PE 18:2_24:0

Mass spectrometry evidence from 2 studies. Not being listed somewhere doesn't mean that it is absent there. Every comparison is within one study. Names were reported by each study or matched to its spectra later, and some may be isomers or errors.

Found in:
bulb (Allium sativum) — 1 study
Abram cells (Canis lupus familiaris) — 1 study
Angus cells (Canis lupus familiaris) — 1 study
Bliley cells (Canis lupus familiaris) — 1 study
C2 cells (Canis lupus familiaris) — 1 study
CML10C2 cells (Canis lupus familiaris) — 1 study
CMT12 cells (Canis lupus familiaris) — 1 study
CMT27 cells (Canis lupus familiaris) — 1 study
CTAC cells (Canis lupus familiaris) — 1 study
D17 cells (Canis lupus familiaris) — 1 study
DH82 cells (Canis lupus familiaris) — 1 study
Den-HSA cells (Canis lupus familiaris) — 1 study
Gracie cells (Canis lupus familiaris) — 1 study
HMPOS cells (Canis lupus familiaris) — 1 study
OS24 cells (Canis lupus familiaris) — 1 study
OSA8 cells (Canis lupus familiaris) — 1 study
SB cells (Canis lupus familiaris) — 1 study
Tyler1 cells (Canis lupus familiaris) — 1 study
Tyler2 cells (Canis lupus familiaris) — 1 study
fruit (Fragaria x ananassa) — 1 study
leaf (Lactuca sativa) — 1 study
fruit (Malus domestica) — 1 study
leaf (Ocimum basilicum) — 1 study
fruit (Solanum lycopersicum) — 1 study